**Homo sapiens HMG20B (SWI/SNF-related matrix-associated actin-dependent regulator of chromatin subfamily E member 1-related)**

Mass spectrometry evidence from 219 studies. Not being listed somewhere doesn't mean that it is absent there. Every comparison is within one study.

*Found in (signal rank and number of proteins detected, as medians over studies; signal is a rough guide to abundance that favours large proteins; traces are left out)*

- MD55A3 cells; rank 1700 of 7700 (1 study)
- ovarian tumor; rank 2100 of 7300 (1 study)
- Mast97 cells; rank 2500 of 8700 (1 study)
- SKOV3-IP1 cells; rank 2300 of 6300 (1 study)
- IMR-90 cells; rank 2500 of 7500 (1 study)
- K029A cells; rank 2500 of 6600 (1 study)
- prostate cancer cells; rank 2400 of 5800 (2 studies, 700 to 4100)
- MAST109 cells; rank 3000 of 8700 (1 study)
- cancer cell lines; rank 2800 of 7300 (1 study)
- BT-20 cells; rank 3100 of 8100 (1 study)
- MCF7 and T47D cells; rank 3000 of 7400 (1 study)
- KCNR cells; rank 3300 of 8700 (1 study)
- HFFF-TERT fibroblasts (Homo sapiens with human cytomegalovirus); rank 3000 of 7300 (1 study)
- Hs 578T cells; rank 2800 of 5500 (1 study)
- 22Rv1 cells; rank 3000 of 6200 (2 studies, 2700 to 3200)
- SH-SY5Y cells; rank 3500 of 8700 (7 studies, 2500 to 5000)
- embryoid bodies; rank 3800 of 9500 (1 study)
- JJN-3 cells; rank 3600 of 8400 (1 study)
- GSC456 glioblastoma stem cells; rank 3300 of 7000 (1 study)
- SUM159PT cells; rank 3200 of 6400 (1 study)
- CD34+ hematopoietic stem/progenitor cells; rank 3300 of 7000 (1 study)
- Huh7 cells; rank 3800 of 9100 (2 studies, 3600 to 4000)
- neural progenitor cells; rank 3300 of 6700 (2 studies, 2500 to 4200)
- TEX cells; rank 3400 of 6800 (1 study)
- hTERT RPE-1 cells; rank 3600 of 7800 (2 studies, 3600 to 3700)
- BeWo b30 cells; rank 2600 of 4000 (1 study)
- embryonic stem cells; rank 3900 of 9000 (3 studies, 2700 to 4300)
- ovarian clear cell carcinoma cells; rank 3200 of 6100 (1 study)
- double-positive cells; rank 3200 of 5800 (1 study)
- SK-MEL-28 cells; rank 4300 of 11000 (1 study)
- SK-N-BE(2) cells; rank 3600 of 7600 (1 study)
- mobilized peripheral blood CD34+ cells; rank 3900 of 8300 (1 study)
- MDA-MB-468 cells; rank 4000 of 8800 (2 studies, 3900 to 4100)
- OCI-AML3 cells; rank 2800 of 4500 (2 studies, 1500 to 4200)
- Ramos cells; rank 3500 of 6800 (1 study)
- OCI-Ly1 cells; rank 3800 of 7900 (1 study)
- Merkel cell carcinoma xenograft tumor (Homo sapiens with Mus musculus); rank 4400 of 11000 (1 study)
- blastocyst; rank 3300 of 5800 (1 study)
- T-ALL cells; rank 3700 of 7500 (1 study)
- K562 cells; rank 3700 of 7100 (13 studies, middle half 3500 to 4500)
- THP-1 cells; rank 3400 of 6100 (5 studies, 2400 to 4200)
- Flp-In T-REx 293 cells; rank 4000 of 8300 (1 study)
- stem cell-derived islets; rank 3000 of 4700 (1 study)
- A375 cells; rank 3900 of 7400 (4 studies, 3700 to 4700)
- U937 cells; rank 3400 of 5800 (2 studies, 2800 to 4000)
- foreskin fibroblasts; rank 4300 of 9000 (1 study)
- RCC4 cells; rank 3600 of 6300 (1 study)
- Kasumi-1 cells; rank 3000 of 4500 (1 study)
- BT-474 cells; rank 4100 of 8000 (2 studies, 3600 to 4500)
- KBM-7 cells; rank 4000 of 7500 (1 study)
- MOLM-13 cells; rank 3700 of 6600 (2 studies, 2500 to 4900)
- skin tumor; rank 3700 of 6500 (1 study)
- D283 Med cells; rank 4500 of 9600 (1 study)
- induced pluripotent stem cells; rank 4200 of 8000 (7 studies, 3400 to 6500)
- leukemic stem/progenitor cells; rank 4100 of 7800 (1 study)
- AML cells; rank 3600 of 5700 (1 study)
- HEK293 cells; rank 4300 of 8200 (10 studies, middle half 4200 to 5200)
- T47D cells; rank 3900 of 6900 (1 study)
- NALM-6 cells; rank 4300 of 8100 (1 study)
- iPSC-derived cardiomyocytes; rank 5000 of 11000 (1 study)
- MCF-7 cells; rank 4100 of 7300 (14 studies, middle half 3300 to 4500)
- MV4-11 cells; rank 4200 of 7400 (3 studies, 3800 to 4900)
- neurons; rank 3700 of 5800 (1 study)
- ARPE-19 cells; rank 4500 of 8300 (1 study)
- HL-60 cells; rank 3800 of 5700 (3 studies, 2500 to 3900)
- CD4+ T cells; rank 4400 of 7700 (1 study)
- iPSC-derived neuronal cells; rank 4400 of 7600 (1 study)
- 2-cell embryo; rank 4000 of 6100 (1 study)
- OCI-AML2 cells; rank 4000 of 6100 (1 study)
- medulloblastoma; rank 4500 of 7700 (2 studies, 4100 to 4800)
- LM2 cells; rank 4400 of 7400 (1 study)
- A549-ACE2 cells; rank 4100 of 6300 (1 study)
- cerebral organoids; rank 4000 of 6100 (1 study)
- HCT116 cells; rank 4700 of 8300 (7 studies, 3500 to 5400)
- H460 cells; rank 4200 of 6500 (1 study)
- TIG-3 cells; rank 4300 of 6700 (1 study)
- mesangial cells; rank 4300 of 6800 (1 study)
- LNCaP cells; rank 4300 of 6700 (3 studies, 4300 to 5700)
- U2OS cells; rank 4800 of 8300 (4 studies, 4500 to 5600)
- KG-1a cells; rank 4000 of 6000 (1 study)
- iPSC-derived cardiac cells; rank 4400 of 6800 (1 study)
- telencephalic organoids; rank 4100 of 5900 (1 study)
- BT-549 cells; rank 4500 of 7200 (2 studies)
- A2780 cells; rank 4500 of 7300 (1 study)
- HAP1 cells; rank 4600 of 7600 (5 studies, 3400 to 5900)
- Jurkat cells; rank 4600 of 7500 (5 studies, 2900 to 5100)
- OVCAR-3 cells; rank 5000 of 8700 (2 studies, 4300 to 5600)
- 1321N1 cells; rank 5600 of 11000 (1 study)
- PLB-985 cells; rank 4100 of 5900 (1 study)
- cervical squamous cell carcinoma cells; rank 4300 of 6300 (1 study)
- medulloblastoma tumor; rank 4900 of 8300 (1 study)
- NCI-H929 cells; rank 5000 of 8500 (1 study)
- mesenchymal stem cells; rank 4300 of 6300 (1 study)
- RKO cells; rank 4600 of 7300 (1 study)
- LP-1 cells; rank 4900 of 8100 (1 study)
- osteosarcoma cells; rank 4600 of 7100 (1 study)
- PSN1 cells; rank 5200 of 8900 (1 study)
- N/TERT-1 keratinocytes; rank 4500 of 6900 (1 study)
- OV231 cells; rank 4700 of 7200 (1 study)
- LS180 cells; rank 5800 of 11000 (1 study)
- HepG2 cells; rank 5100 of 8400 (2 studies)
- OV81.2 cells; rank 4700 of 7200 (1 study)
- giant cell tumor of bone cells; rank 4700 of 7000 (1 study)
- GP2d cells; rank 4600 of 6700 (1 study)
- HEK293T cells; rank 4900 of 7600 (7 studies, 2200 to 6000)
- SW1990 cells; rank 4700 of 7000 (1 study)
- A549 cells; rank 5500 of 9300 (3 studies, 4800 to 5800)
- OPM-2 cells; rank 5200 of 8100 (1 study)
- EBC-1 cells; rank 4800 of 7100 (1 study)
- MDA-MB-231 cells; rank 4800 of 7000 (3 studies, 2900 to 5600)
- fibroblasts (Homo sapiens with Murine respirovirus); rank 4900 of 7300 (1 study)
- MIA PaCa-2 cells; rank 4800 of 7000 (1 study)
- BE(2)-C cells; rank 5000 of 7400 (1 study)
- fibroblasts; rank 5000 of 7500 (2 studies, 4900 to 5100)
- NCI-H1568 cells; rank 4900 of 7200 (1 study)
- kidney tubular epithelial cells; rank 5600 of 9200 (1 study)
- WM239A cells; rank 4900 of 7200 (1 study)
- RC-K8 cells; rank 5200 of 7800 (1 study)
- SU.86.86 cells; rank 5200 of 7900 (1 study)
- NCI-H1975 cells; rank 5200 of 7900 (1 study)
- neural stem cells; rank 5400 of 8400 (2 studies, 4000 to 6700)
- glioblastoma cells; rank 5000 of 7200 (1 study)
- NCI-H2030 cells; rank 5300 of 7900 (1 study)
- SW620 cells; rank 5000 of 7200 (1 study)
- MEL202 R625G-DEG cells; rank 5300 of 7900 (1 study)
- Flp-In 293 cells; rank 5200 of 7700 (1 study)
- lentoid bodies; rank 5600 of 8700 (1 study)
- 1BR3-hTERT cells; rank 5100 of 7400 (1 study)
- HEK293 Flp-In cells; rank 5500 of 8400 (1 study)
- colon organoids; rank 5200 of 7500 (1 study)
- BLM cells; rank 5300 of 7700 (1 study)
- SK-MEL-147 cells; rank 5400 of 8000 (1 study)
- A549 cells (Homo sapiens with Influenza A virus); rank 5700 of 8800 (2 studies, 5500 to 5900)
- MM.1S cells; rank 5600 of 8300 (1 study)
- SK-MEL-2 cells; rank 5500 of 8000 (1 study)
- HT-1080 cells; rank 5900 of 8900 (1 study)
- PANC-1 cells; rank 5900 of 8600 (1 study)
- lymphoma cell lines; rank 6100 of 9100 (1 study)
- DLD-1 cells; rank 6400 of 9300 (2 studies, 6200 to 6700)

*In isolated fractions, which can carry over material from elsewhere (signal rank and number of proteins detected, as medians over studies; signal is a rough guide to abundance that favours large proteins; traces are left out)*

- IMR-90 cells, soluble fraction; rank 190 of 7100 (1 study)
- HEK293T cells, microsomes; rank 1600 of 6400 (1 study)

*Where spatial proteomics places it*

- nucleus; U2OS cells, NCI-H1568 cells, NCI-H1975 cells, NCI-H2009 cells, NCI-H727 cells, Flp-In 293 cells, HEK293 cells
- nucleosol; HCC827 cells, MCF7 cells, NCI-H322 cells

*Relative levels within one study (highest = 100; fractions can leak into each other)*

- bone cancer cell lines 100, autonomic ganglia cancer cell lines 91, skin cancer cell lines 70, haematopoietic and lymphoid cancer cell lines 66, down to kidney cancer cell lines 34
- LCC2 cells 100, HCC1187 cells 91, SK-BR-3 cells 78, HCC1569 cells 72, down to HCC1937 cells 44
- T47D cells 100, MCF7 cells 80, HCC1419 cells 79, MDA-MB-157 cells 73, down to HCC38 cells 45
- MDA-MB-453 cells 100, MDA-MB-468 cells 80, SUM185PE cells 75, HCC1937 cells 71, down to BT-549 cells 52
- fractions of neural stem cells: nucleus 100, whole 35, cytosol 23
- fractions of HEK293T cells: microsomes 100, whole 51, REEP5-positive ER membrane vesicles 16

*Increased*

- primary B cells isolated from human peripheral blood and cultured; EBV infection (4 days) vs uninfected: 1.4× (n=3)
- primary B cells isolated from human peripheral blood and cultured; EBV infection (7 days) vs uninfected: 1.4× (n=3)
- primary B cells isolated from human peripheral blood and cultured; EBV infection (14 days) vs uninfected: 1.4× (n=3)
- human DU145 prostate cancer cells; menadione vs untreated: 2.2× (n=4)
- FACS-sorted erythroid cells from in vitro differentiation of human CD34+ hematopoietic stem and progenitor cells; polychromatophilic stage vs late basophilic stage: 2.6× (n=4)
- FACS-sorted erythroid cells from in vitro differentiation of human CD34+ hematopoietic stem and progenitor cells; orthochromatic stage vs polychromatophilic stage: 4.7× (n=4)
- human HEK293T cells; MG132 vs DMSO in complete medium: 1.6× (n=4)
- human HEK293T cells; MLN4924 vs DMSO in complete medium: 1.8× (n=4)
- human HEK293T cells; MG132 vs DMSO in cysteine-free medium: 2.4× (n=4)
- human HFFF-TERT fibroblasts; MG132 (from 2 h after infection) vs no MG132, in vaccinia virus infection at 12 h: 2.1× (n=3)
- human IMR90 lung fibroblasts; 8 uM Bortezomib (4 h) vs untreated, proliferative cells: 1.5× (n=4)
- human IMR90 lung fibroblasts; 8 uM Bortezomib (4 h) vs untreated, senescent cells: 1.6× (n=4)
- human KOLF2.1J iPSCs differentiated into neurons in culture; day 7 of neuronal differentiation vs undifferentiated iPSCs: 1.7× (n=5)
- human KOLF2.1J iPSCs differentiated into neurons in culture; day 10 of neuronal differentiation vs undifferentiated iPSCs: 1.9× (n=5)
- human KOLF2.1J iPSCs differentiated into neurons in culture; day 28 of neuronal differentiation vs undifferentiated iPSCs: 1.6× (n=5)
- human NGN3-inducible iPSC-derived neurons (NGN3m line) differentiated in culture; day 3 vs day 0 of doxycycline-induced NGN3 differentiation: quantified only in Day 3 (n=3)
- early-stage non-small cell lung cancer tumours; large cell neuroendocrine carcinoma vs adenocarcinoma: 1.4× (n=10)
- human LX2 hepatic stellate cells; A-83-01 vs no inhibitor, both with TGFb: 1.9× (n=3)
- human naive pluripotent stem cells differentiated in 2D culture toward trophectoderm; 2% DMSO vs N2B27 medium without DMSO: 1.5×
- human VCaP prostate cancer cells after 2 days in hormone-deprived medium; 1 nM R1881 for 14 h vs DMSO: 2× (n=3)
- human VCaP prostate cancer cells after 2 days in hormone-deprived medium; 1 nM R1881 for 28 h vs DMSO: 1.7× (n=3)

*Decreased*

- human A375 melanoma cells; riboflavin-deficient vs 1 µM riboflavin medium, 144 h: 1.8× (n=5)
- human A549 lung carcinoma cells; cisplatin vs dimethylformamide vehicle: 1.8× (n=5)
- human A549-ACE2 cells; SARS-CoV-2 infection (24 h) vs uninfected: 1.6× (n=2)
- human Calu-3 cells; SARS-CoV-2 infection (24 h) vs mock: 1.4× (n=3)
- 10-week cortical organoids differentiated from human induced pluripotent stem cells vs human induced pluripotent stem cells (UCLiOO017-A-1 line); cortical organoids (IDMA medium) vs undifferentiated iPSCs: quantified only in iPSC (n=3)
- cultured human cells; covalent PIN1 inhibitor CL41 vs DMSO: 1.5× (n=2)
- human neural stem cells differentiated in culture for 14 days vs human neural stem cells in culture; 14 days of differentiation (PBS) vs undifferentiated: 1.5× (n=3)
- human HCT116 colorectal cancer cells; BRG1 knockout after 8 months vs early time point: 1.7× (n=2)
- human HCT-116 colon cancer cells; CB039 (24 h) vs DMSO: 1.7× (n=4)
- human HEK293 cells; CC-885 (1 µM, 24 h) vs DMSO: 1.3× (n=3)
- human HEK293 wild-type cells; hypoxia (1% O2, 1 week) vs normoxia (21% O2): 2.1× (n=3)
- human HMC3 microglial cells; narciclasine (24 h) vs DMSO: 1.7× (n=3)
- human HT29 colorectal cancer cells; PHD2 and GSTP1 double knockout vs control: 1.5× (n=3)
- proliferative early-passage human IMR90 lung fibroblasts; Inflachromene (5 days) vs untreated: 2.6× (n=3)
- proliferative early-passage human IMR90 lung fibroblasts; serum starvation (0.01% FBS, 1 day) vs complete medium: 1.6× (n=3)
- induced hepatocytes differentiated from human iPSCs in culture vs human induced pluripotent stem cells; induced hepatocytes vs iPSCs, both control: quantified only in iPSC control (n=5)
- human hiPSC-derived Ngn2-induced neurons vs human hiPSCs; Ngn2-induced neurons (18 days) vs hiPSCs: 4.5× (n=2)
- human iPSC-derived cells carrying doxycycline-inducible NGN2, cultured feeder-free; day 7 of neuronal induction vs undifferentiated iPSCs: 2.6× (n=3)
- human iPSC-derived cells carrying doxycycline-inducible NGN2, cultured feeder-free; day 14 of neuronal induction vs undifferentiated iPSCs: 2× (n=3)
- human NGN3-inducible iPSC-derived neurons (NGN3m line) differentiated in culture; day 5 vs day 3 of doxycycline-induced NGN3 differentiation: 1.7× (n=3)
- human Ff-I01 iPSCs differentiated into hepatocyte-like cells in 2D culture; day 11 of differentiation vs day 0 iPSCs: 1.4× (n=3)
- human Ff-I01 iPSCs differentiated into hepatocyte-like cells in 2D culture; day 13 of differentiation vs day 0 iPSCs: 2.2× (n=3)
- human K029A melanoma cells; chronic BRAF-inhibitor resistant vs parental, both DMSO-treated: 1.9× (n=3)
- NP-40-soluble proteins of human K562 cells; heat shock (0 h recovery) vs mock shock: 2.3× (n=3)
- NP-40-soluble proteins of human K562 cells; heat shock (2 h recovery) vs mock shock: 1.9× (n=3)
- human LNCaP cells grown in charcoal-stripped serum medium; 10 nM R1881 vs ethanol vehicle: 1.5× (n=3)
- human LNCaP cells; compound T (48 h) vs DMSO: 5.5× (n=3)
- human MCF7 breast cancer cells; tamoxifen-resistant (TAMR) vs parental, both serum-starved and unstimulated: 1.9× (n=3)
- human MDA-MB-231 breast cancer cells; palbociclib (7 days) vs DMSO, serum-free medium for the last 24 h: 1.3× (n=3)
- human NCI-H660 cells; compound T (48 h) vs DMSO: 1.9× (n=3)
- human PaTu-8902 pancreatic cancer cells; 5 uM brequinar (7 days) vs DMSO: 1.7× (n=3)
- human PC3 cells; compound T (48 h) vs DMSO: 2.2× (n=3)
- in vitro differentiated human SGBS adipocytes; 10 µM TBBPA vs DMSO (8 days): 1.6× (n=4)
- human SKBR3 cells; 10-fold excess cysteine vs complete medium (24 h): 2.4× (n=3)
- human SW1222 colorectal cancer cells; hypoxia vs normoxia, both at pH 6.4: 2.3× (n=3)
- human SW1222 colorectal cancer cells; acidic pH 6.4 vs pH 7.4, both in hypoxia: 2.1× (n=3)
- human SW620 colorectal adenocarcinoma cells; Pladienolide B (1.5 nM, 48 h) vs untreated: 1.4× (n=3)
- human THP-1 monocytic cells; 40 nM bis-HTE-dd-cGAMP for 18 h vs untreated: 1.6× (n=4)
- PMA-differentiated human THP-1 macrophages; MVA infection (12 h) vs mock-infected (12 h): 2.1× (n=2)
- PMA-differentiated human THP-1 macrophages; MVA infection with cytosine arabinoside (12 h) vs mock-infected (12 h): 2.2× (n=2)
- human U251 glioblastoma cells under continuous temozolomide treatment; temozolomide for 21 days vs untreated: 1.6× (n=5)
- chromatin fraction of human U2OS cells; H2O2 (60 min) vs untreated: quantified only in untreated (n=4)
- human U937 promonocytic cells; prostratin vs untreated: 1.4× (n=3)
- human U937 promonocytic cells; DON vs untreated: 1.4× (n=3)
- human U937 promonocytic cells; DON plus prostratin vs untreated: 1.4× (n=3)
- human VL-17A cells (HepG2 derivative overexpressing alcohol dehydrogenase and CYP2E1); 100 mM ethanol for 48 h vs untreated: 1.6× (n=5)
- human WI-38 fibroblast cells; aging vs control: 1.9×

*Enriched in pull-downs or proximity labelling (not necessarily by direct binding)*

- anti-V5 pull-downs from human HAP1 cells; GSE1-V5 pull-down vs untagged control pull-down, both etoposide-treated: quantified only in GSE1-V5 etoposide (n=3)
- anti-GFP pull-downs from nuclear extracts of human K562 cells; GFP-LSD1 pull-down vs control pull-down: 560× (n=3)
- neutravidin pull-downs of biotinylated proteins from human NB4 cells expressing BirA ligase; C/EBPα p42-BirA vs BirA alone: 5.2× (n=8)
- neutravidin pull-downs of biotinylated proteins from human NB4 cells expressing BirA ligase; C/EBPα p30-BirA vs BirA alone: 2.9× (n=4)
- immunoprecipitates from human U2OS cells; MCL1 pull-down vs control IgG, in control siRNA cells: quantified only in MCL1 IP, control siRNA (n=3)
- immunoprecipitates from human U2OS cells; MCL1 pull-down vs control IgG, in HUWE1 siRNA cells: quantified only in MCL1 IP, HUWE1 knockdown (n=3)

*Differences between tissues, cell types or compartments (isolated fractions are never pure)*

- Homo sapiens CD4+ T cells; nucleus vs cytosol, resting cells: 2.9× higher (n=3)
- Homo sapiens HEK293F cells; nuclear fraction vs cytoplasmic fraction: quantified only in nucleus input (n=4)
- human neural stem cells; nucleus vs whole cell input: 2.9× higher (n=4)
- human neural stem cells; nucleus vs cytosol: 3.8× higher (n=4)
- Homo sapiens; hSYN1::dTomato+ neurons vs SOX2::EGFP+ progenitors at day 40: 2.1× lower (n=3)
- Homo sapiens; hSYN1::dTomato+ neurons vs SOX2::EGFP+ progenitors at day 60: 1.8× lower (n=3)
- Homo sapiens; hSYN1::dTomato+ neurons vs SOX2::EGFP+ progenitors at day 90: 1.9× lower (n=3)
- Homo sapiens; hSYN1::dTomato+ neurons vs SOX2::EGFP+ progenitors at day 120: 2× lower (n=3)

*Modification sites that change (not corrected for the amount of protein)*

- K31 acetylation (Q9P0W2): human JJN3 multiple myeloma cells; KANSL2 knockout vs wild type: 1.7× lower (n=4)
- K43 acetylation (Q9P0W2): human JJN3 multiple myeloma cells; KANSL2 knockout vs wild type: 1.4× lower (n=4)